# PC 17:1_14:0

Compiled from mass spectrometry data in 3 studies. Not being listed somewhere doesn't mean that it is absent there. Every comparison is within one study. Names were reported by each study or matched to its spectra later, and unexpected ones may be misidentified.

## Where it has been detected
U2OS cells (Homo sapiens)  1 study
MIA PaCa-2 cells (Homo sapiens)  1 study
RCC4 cells (Homo sapiens)  1 study